**CHLRE_12g493250v5 (cGMP-dependent protein kinase), Chlamydomonas reinhardtii**

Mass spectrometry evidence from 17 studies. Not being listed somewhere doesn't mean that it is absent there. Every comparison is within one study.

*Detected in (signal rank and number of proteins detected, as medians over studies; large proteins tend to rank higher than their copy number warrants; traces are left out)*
- cultured cells [no. 710 of 2600 (13 studies, middle half 560 to 890)]

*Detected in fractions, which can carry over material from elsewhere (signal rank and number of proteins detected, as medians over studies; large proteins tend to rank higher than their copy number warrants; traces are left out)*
- cultured cells, extracellular vesicles [no. 240 of 1400 (1 study)]
- cultured cells, membranes [no. 270 of 1800 (1 study)]
- cilia [no. 260 of 1100 (1 study)]
- cultured cells, thylakoids [no. 520 of 2200 (1 study)]